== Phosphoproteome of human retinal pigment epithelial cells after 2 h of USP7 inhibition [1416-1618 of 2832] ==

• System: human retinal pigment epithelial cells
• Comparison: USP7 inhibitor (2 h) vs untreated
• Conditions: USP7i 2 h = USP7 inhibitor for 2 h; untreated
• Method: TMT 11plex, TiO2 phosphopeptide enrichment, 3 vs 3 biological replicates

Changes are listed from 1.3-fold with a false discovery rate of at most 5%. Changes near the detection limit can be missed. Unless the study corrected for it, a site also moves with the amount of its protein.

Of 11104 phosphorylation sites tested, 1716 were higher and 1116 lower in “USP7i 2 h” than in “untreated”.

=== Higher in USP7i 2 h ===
gene	site	accession	protein	fold	replicates agreeing
PRRC2C	S30	Q9Y520	Protein PRRC2C	1.7×	3/3
ERC1	S37	Q8IUD2	ELKS/Rab6-interacting/CAST family member 1	1.7×	3/3
THRAP3	S377	Q9Y2W1	Thyroid hormone receptor-associated protein 3	1.7×	3/3
CENPF	T3060	P49454	Centromere protein F	1.7×	3/3
MKI67	T2123	P46013	Proliferation marker protein Ki-67	1.7×	3/3
AMOTL2	S762	Q9Y2J4	Angiomotin-like protein 2	1.7×	3/3
NUP98	T670	P52948	Nuclear pore complex protein Nup98-Nup96	1.7×	3/3
MTCL1	S1385	Q9Y4B5	Microtubule cross-linking factor 1	1.7×	3/3
CSNK1D	S382	P48730	Casein kinase I isoform delta	1.7×	3/3
CIRBP	S132	Q14011	Cold-inducible RNA-binding protein	1.7×	3/3
LMO7	S882	Q8WWI1	LIM domain only protein 7	1.7×	3/3
ZMYM2	S305	Q9UBW7	Zinc finger MYM-type protein 2	1.7×	3/3
PARVA	S14	Q9NVD7	Alpha-parvin	1.7×	3/3
HNRNPL	T487	P14866	Heterogeneous nuclear ribonucleoprotein L	1.7×	3/3
SMARCC1	T335	Q92922	SWI/SNF complex subunit SMARCC1	1.7×	3/3
STRAP	S335 and/or S338	Q9Y3F4	Serine-threonine kinase receptor-associated protein	1.7×	3/3
PRRC2C	S636	Q9Y520	Protein PRRC2C	1.7×	3/3
RPP38	T255	P78345	Ribonuclease P protein subunit p38	1.7×	3/3
LIMA1	S583	Q9UHB6	LIM domain and actin-binding protein 1	1.7×	3/3
EEF2K	S491	O00418	Eukaryotic elongation factor 2 kinase	1.7×	3/3
AP3D1	S9	O14617	AP-3 complex subunit delta-1	1.7×	3/3
ARHGDIA	S34	P52565	Rho GDP-dissociation inhibitor 1	1.7×	3/3
CCDC43	S188	Q96MW1	Coiled-coil domain-containing protein 43	1.6×	3/3
PKN1/PKN2	S495	Q16512	Serine/threonine-protein kinase N1	1.6×	3/3
WASHC2A/WASHC2C	S653	Q641Q2	WASH complex subunit 2A	1.6×	3/3
CDCA2	S400	Q69YH5	Cell division cycle-associated protein 2	1.6×	3/3
DGKH	S685	Q86XP1	Diacylglycerol kinase eta	1.6×	3/3
PSMA1	S54	P25786	Proteasome subunit alpha type-1	1.6×	3/3
NBN	S347	O60934	Nibrin	1.6×	3/3
SZT2	S1225	Q5T011	KICSTOR complex protein SZT2	1.6×	3/3
ISY1	S235	Q9ULR0	Pre-mRNA-splicing factor ISY1 homolog	1.6×	3/3
UBE2T	S184	Q9NPD8	Ubiquitin-conjugating enzyme E2 T	1.6×	3/3
HNRNPA3	S116	P51991	Heterogeneous nuclear ribonucleoprotein A3	1.6×	3/3
ITPKB	S43 and/or S49	P27987	Inositol-trisphosphate 3-kinase B	1.6×	3/3
KLC4	S519	Q9NSK0	Kinesin light chain 4	1.6×	3/3
CEP170	T664	Q5SW79	Centrosomal protein of 170 kDa	1.6×	3/3
TBC1D10B	T135	Q4KMP7	TBC1 domain family member 10B	1.6×	3/3
ITPR3	S1843	Q14573	Inositol 1,4,5-trisphosphate-gated calcium channel ITPR3	1.6×	3/3
KDM3B	T1307	Q7LBC6	Lysine-specific demethylase 3B	1.6×	3/3
MKI67	T2426	P46013	Proliferation marker protein Ki-67	1.6×	3/3
MAVS	S222	Q7Z434	Mitochondrial antiviral-signaling protein	1.6×	3/3
TRIO	T2443	O75962	Triple functional domain protein	1.6×	3/3
PARN	S623	O95453	Poly(A)-specific ribonuclease PARN	1.6×	3/3
MRPL52	S118	Q86TS9	Large ribosomal subunit protein mL52	1.6×	3/3
PSME3IP1	S167	Q9GZU8	PSME3-interacting protein	1.6×	3/3
MICAL3	S1221	Q7RTP6	[F-actin]-monooxygenase MICAL3	1.6×	3/3
PNN	S381	Q9H307	Pinin	1.6×	3/3
RANBP2	T1396	P49792	E3 SUMO-protein ligase RanBP2	1.6×	3/3
KSR1	S406	Q8IVT5	Kinase suppressor of Ras 1	1.6×	3/3
ATXN2L	S339	Q8WWM7	Ataxin-2-like protein	1.6×	3/3
UBA1	S13	P22314	Ubiquitin-like modifier-activating enzyme 1	1.6×	3/3
MACF1	S280	Q9UPN3	Microtubule-actin cross-linking factor 1, isoforms 1/2/3/4/5	1.6×	3/3
AKAP13	S2498	Q12802	A-kinase anchor protein 13	1.6×	3/3
DYNC1H1	T4160	Q14204	Cytoplasmic dynein 1 heavy chain 1	1.6×	3/3
KDM3B	S798	Q7LBC6	Lysine-specific demethylase 3B	1.6×	3/3
PRRC2C	S867	Q9Y520	Protein PRRC2C	1.6×	3/3
AHNAK2	S710	Q8IVF2	Protein AHNAK2	1.6×	3/3
ZBTB38	S1153	Q8NAP3	Zinc finger and BTB domain-containing protein 38	1.6×	3/3
AMOTL2	S759	Q9Y2J4	Angiomotin-like protein 2	1.6×	3/3
CCDC88A	T1421	Q3V6T2	Girdin	1.6×	3/3
MYO9B	S1043	Q13459	Unconventional myosin-IXb	1.6×	3/3
SLC2A1	T478	P11166	Solute carrier family 2, facilitated glucose transporter member 1	1.6×	3/3
RABEPK	S137	Q7Z6M1	Rab9 effector protein with kelch motifs	1.6×	3/3
NOLC1	S688	Q14978	Nucleolar and coiled-body phosphoprotein 1	1.6×	3/3
EML3	T881	Q32P44	Echinoderm microtubule-associated protein-like 3	1.6×	3/3
SF3A1	S451	Q15459	Splicing factor 3A subunit 1	1.6×	3/3
MYBBP1A	S1159	Q9BQG0	Myb-binding protein 1A	1.6×	3/3
AKAP12	T1760	Q02952	A-kinase anchor protein 12	1.6×	3/3
KIAA1671	S1488	Q9BY89	Uncharacterized protein KIAA1671	1.6×	3/3
MLF2	S238	Q15773	Myeloid leukemia factor 2	1.6×	3/3
ATF2	S328	P15336	Cyclic AMP-dependent transcription factor ATF-2	1.6×	3/3
MAP4K4	S900	O95819	Mitogen-activated protein kinase kinase kinase kinase 4	1.6×	3/3
PTMS	S29	P20962	Parathymosin	1.6×	3/3
CEP170	T644	Q5SW79	Centrosomal protein of 170 kDa	1.6×	3/3
SF3B2	S883	Q13435	Splicing factor 3B subunit 2	1.6×	3/3
HSPB1	S86	P04792	Heat shock protein beta-1	1.6×	3/3
PLEC	S2039	Q15149	Plectin	1.6×	3/3
CDV3	S107	Q9UKY7	Protein CDV3 homolog	1.6×	3/3
SPECC1L	T114	Q69YQ0	Cytospin-A	1.6×	3/3
HNRNPA0	S280	Q13151	Heterogeneous nuclear ribonucleoprotein A0	1.6×	3/3
TEX14	S1385 and/or S1389	Q8IWB6	Inactive serine/threonine-protein kinase TEX14	1.6×	3/3
NCAPH	S92	Q15003	Condensin complex subunit 2	1.6×	3/3
NRBF2	S120	Q96F24	Nuclear receptor-binding factor 2	1.6×	3/3
DAB2	S723	P98082	Disabled homolog 2	1.6×	3/3
LUZP1	T958	Q86V48	Leucine zipper protein 1	1.6×	3/3
AHNAK	S5864	Q09666	Neuroblast differentiation-associated protein AHNAK	1.6×	3/3
AUP1	T367	Q9Y679	Lipid droplet-regulating VLDL assembly factor AUP1	1.6×	3/3
PHRF1	T917	Q9P1Y6	PHD and RING finger domain-containing protein 1	1.6×	3/3
SPECC1	S847	Q5M775	Cytospin-B	1.6×	3/3
RELCH	S186	Q9P260	RAB11-binding protein RELCH	1.6×	3/3
URB1	S9	O60287	Nucleolar pre-ribosomal-associated protein 1	1.6×	3/3
WBP11	S600	Q9Y2W2	WW domain-binding protein 11	1.6×	3/3
MCM3	S728	P25205	DNA replication licensing factor MCM3	1.6×	3/3
EXOC8	S32	Q8IYI6	Exocyst complex component 8	1.6×	3/3
PPP1R18	S361	Q6NYC8	Phostensin	1.6×	3/3
RANBP2	S955	P49792	E3 SUMO-protein ligase RanBP2	1.6×	3/3
UTP14A	S434	Q9BVJ6	U3 small nucleolar RNA-associated protein 14 homolog A	1.6×	3/3
UHRF1	S657 and/or S661	Q96T88	E3 ubiquitin-protein ligase UHRF1	1.6×	3/3
ASAP1	S1044	Q9ULH1	Arf-GAP with SH3 domain, ANK repeat and PH domain-containing protein 1	1.6×	3/3
PRKRA	S167	O75569	Interferon-inducible double-stranded RNA-dependent protein kinase activator A	1.6×	3/3
EPHA2	Y772	P29317	Ephrin type-A receptor 2	1.6×	3/3

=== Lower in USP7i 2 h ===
gene name	residue	protein id	description	fold	replicates agreeing
SLC20A1	S265	Q8WUM9	Sodium-dependent phosphate transporter 1	1.4×	3/3
PRKAR2A	S99	P13861	cAMP-dependent protein kinase type II-alpha regulatory subunit	1.4×	3/3
IGF2R	S2350	P11717	Cation-independent mannose-6-phosphate receptor	1.4×	3/3
SFSWAP	S909	Q12872	Splicing factor, suppressor of white-apricot homolog	1.4×	3/3
TRA2B	S22	P62995	Transformer-2 protein homolog beta	1.4×	3/3
HIRIP3	S143	Q9BW71	HIRA-interacting protein 3	1.4×	3/3
SMG1	S3570	Q96Q15	Serine/threonine-protein kinase SMG1	1.4×	3/3
UBE2O	T404	Q9C0C9	(E3-independent) E2 ubiquitin-conjugating enzyme	1.4×	3/3
AHNAK	S5784	Q09666	Neuroblast differentiation-associated protein AHNAK	1.4×	3/3
SUV39H2	S388	Q9H5I1	Histone-lysine N-methyltransferase SUV39H2	1.4×	3/3
TNKS1BP1	S851	Q9C0C2	182 kDa tankyrase-1-binding protein	1.4×	3/3
PRPF6	T266	O94906	Pre-mRNA-processing factor 6	1.4×	3/3
TAF15	S180	Q92804	TATA-binding protein-associated factor 2N	1.4×	3/3
ATP13A1	S899	Q9HD20	Endoplasmic reticulum transmembrane helix translocase	1.4×	3/3
LEMD2	S5	Q8NC56	LEM domain-containing protein 2	1.4×	3/3
UIMC1	S653	Q96RL1	BRCA1-A complex subunit RAP80	1.4×	3/3
STX7	S129	O15400	Syntaxin-7	1.4×	3/3
BRCA1	S1542	P38398	Breast cancer type 1 susceptibility protein	1.4×	3/3
RAB12	S21	Q6IQ22	Ras-related protein Rab-12	1.4×	3/3
EIF4G3	S1165	O43432	Eukaryotic translation initiation factor 4 gamma 3	1.4×	3/3
YTHDC1	S308	Q96MU7	YTH domain-containing protein 1	1.4×	3/3
RAF1	S642	P04049	RAF proto-oncogene serine/threonine-protein kinase	1.4×	3/3
GPATCH1	S6 and/or S8	Q9BRR8	G patch domain-containing protein 1	1.4×	3/3
ARHGAP29	S176	Q52LW3	Rho GTPase-activating protein 29	1.4×	3/3
FOXK1	S441	P85037	Forkhead box protein K1	1.4×	3/3
PRPF40A	S34	O75400	Pre-mRNA-processing factor 40 homolog A	1.4×	3/3
FAM83G	S614	A6ND36	Protein FAM83G	1.4×	3/3
DEK	S210	P35659	Protein DEK	1.4×	3/3
SLBP	S20	Q14493	Histone RNA hairpin-binding protein	1.4×	3/3
AHNAK	S5731	Q09666	Neuroblast differentiation-associated protein AHNAK	1.4×	3/3
ARHGEF26	S392	Q96DR7	Rho guanine nucleotide exchange factor 26	1.4×	3/3
HACD3	S135	Q9P035	Very-long-chain (3R)-3-hydroxyacyl-CoA dehydratase 3	1.4×	3/3
IFIT3	S203	O14879	Interferon-induced protein with tetratricopeptide repeats 3	1.4×	3/3
SYNPO	S685	Q8N3V7	Synaptopodin	1.4×	3/3
MATR3	S211	P43243	Matrin-3	1.4×	3/3
RPLP1	S101	P05386	Large ribosomal subunit protein P1	1.4×	3/3
ANTXR2	S113 and/or T118 and/or Y119	P58335	Anthrax toxin receptor 2	1.4×	3/3
PLPP6	S61	Q8IY26	Polyisoprenoid diphosphate/phosphate phosphohydrolase PLPP6	1.4×	3/3
RRAS2	S186	P62070	Ras-related protein R-Ras2	1.4×	3/3
MKI67	S2708	P46013	Proliferation marker protein Ki-67	1.4×	3/3
SRCAP	S3148	Q6ZRS2	Helicase SRCAP	1.4×	3/3
WASHC2A/WASHC2C	S1328	Q641Q2	WASH complex subunit 2A	1.4×	3/3
ZC3HC1	S321	Q86WB0	Zinc finger C3HC-type protein 1	1.4×	3/3
MTCL1	S1514	Q9Y4B5	Microtubule cross-linking factor 1	1.4×	3/3
CEP131	S105	Q9UPN4	Centrosomal protein of 131 kDa	1.4×	3/3
RFC1	S311	P35251	Replication factor C subunit 1	1.4×	3/3
CLN3	T19	Q13286	Battenin	1.4×	3/3
ANKRD26	S631	Q9UPS8	Ankyrin repeat domain-containing protein 26	1.4×	3/3
AHCTF1	S1996	Q8WYP5	Protein ELYS	1.4×	3/3
PPHLN1	S133	Q8NEY8	Periphilin-1	1.4×	3/3
AHCTF1	S1541	Q8WYP5	Protein ELYS	1.4×	3/3
RPLP2	S102	P05387	Large ribosomal subunit protein P2	1.4×	3/3
ATXN7L3	S281	Q14CW9	Ataxin-7-like protein 3	1.4×	3/3
CCNY	S326	Q8ND76	Cyclin-Y	1.4×	3/3
PTPN1	S378	P18031	Tyrosine-protein phosphatase non-receptor type 1	1.4×	3/3
PPFIBP1	S37	Q86W92	Liprin-beta-1	1.4×	3/3
CANX	S583	P27824	Calnexin	1.4×	3/3
SNX24	S116	Q9Y343	Sorting nexin-24	1.4×	3/3
SPEN	S1566	Q96T58	Msx2-interacting protein	1.4×	3/3
UTP11	S241	Q9Y3A2	Probable U3 small nucleolar RNA-associated protein 11	1.4×	3/3
MACF1	S1367	Q9UPN3	Microtubule-actin cross-linking factor 1, isoforms 1/2/3/4/5	1.4×	3/3
TFE3	S556	P19532	Transcription factor E3	1.4×	3/3
MAP7D1	S399	Q3KQU3	MAP7 domain-containing protein 1	1.4×	3/3
PHRF1	S867	Q9P1Y6	PHD and RING finger domain-containing protein 1	1.4×	3/3
NCOA5	S126	Q9HCD5	Nuclear receptor coactivator 5	1.4×	3/3
R3HDM2	S855	Q9Y2K5	R3H domain-containing protein 2	1.4×	3/3
SAMD4A	S420 and/or T424	Q9UPU9	Protein Smaug homolog 1	1.4×	3/3
BAZ1B	S312	Q9UIG0	Tyrosine-protein kinase BAZ1B	1.4×	3/3
TGFB1I1	S68	O43294	Transforming growth factor beta-1-induced transcript 1 protein	1.4×	3/3
SNTB2	S95	Q13425	Beta-2-syntrophin	1.4×	3/3
CDK12	S423	Q9NYV4	Cyclin-dependent kinase 12	1.4×	3/3
ANXA2/ANXA2P2	S2 and/or T3	P07355	Annexin A2	1.4×	3/3
LEMD2	S139	Q8NC56	LEM domain-containing protein 2	1.4×	3/3
XRCC6	S27	P12956	X-ray repair cross-complementing protein 6	1.4×	3/3
ASXL2	S834	Q76L83	Putative Polycomb group protein ASXL2	1.4×	3/3
MKI67	S1861	P46013	Proliferation marker protein Ki-67	1.4×	3/3
PLIN3	S217	O60664	Perilipin-3	1.4×	3/3
UBE2Q1	S394	Q7Z7E8	Ubiquitin-conjugating enzyme E2 Q1	1.4×	3/3
VIM	S325	P08670	Vimentin	1.4×	3/3
DLG5	S1209	Q8TDM6	Disks large homolog 5	1.4×	3/3
EPC2	S538	Q52LR7	Enhancer of polycomb homolog 2	1.4×	3/3
NUCKS1	T177	Q9H1E3	Nuclear ubiquitous casein and cyclin-dependent kinase substrate 1	1.4×	3/3
FYTTD1	S23	Q96QD9	UAP56-interacting factor	1.4×	3/3
NGDN	S143	Q8NEJ9	Neuroguidin	1.4×	3/3
RPS10/RPS10P5	S146	P46783	Small ribosomal subunit protein eS10	1.4×	3/3
TNS1	S1373	Q9HBL0	Tensin-1	1.4×	3/3
LARP7	S258	Q4G0J3	La-related protein 7	1.4×	3/3
RBM15B	S265	Q8NDT2	Putative RNA-binding protein 15B	1.4×	3/3
MTMR3	S633	Q13615	Phosphatidylinositol-3,5-bisphosphate 3-phosphatase MTMR3	1.4×	3/3
ADAM9	S752	Q13443	Disintegrin and metalloproteinase domain-containing protein 9	1.4×	3/3
MPZL1	Y263	O95297	Myelin protein zero-like protein 1	1.4×	3/3
TNS1	S1024	Q9HBL0	Tensin-1	1.4×	3/3
RNF214	S4	Q8ND24	RING finger protein 214	1.4×	3/3
XKR8	S391	Q9H6D3	XK-related protein 8	1.4×	3/3
EHMT2	S119	Q96KQ7	Histone-lysine N-methyltransferase EHMT2	1.4×	3/3
SGO1	S256	Q5FBB7	Shugoshin 1	1.4×	3/3
PHF2	S905	O75151	Lysine-specific demethylase PHF2	1.4×	3/3
SMARCAD1	S124	Q9H4L7	SWI/SNF-related matrix-associated actin-dependent regulator of chromatin subfamily A containing DEAD/H box 1	1.4×	3/3
SRRM2	S839	Q9UQ35	Serine/arginine repetitive matrix protein 2	1.4×	3/3
RANBP2	S1400	P49792	E3 SUMO-protein ligase RanBP2	1.4×	3/3
TNKS1BP1	S1047	Q9C0C2	182 kDa tankyrase-1-binding protein	1.4×	3/3
RIF1	T2242	Q5UIP0	Telomere-associated protein RIF1	1.4×	3/3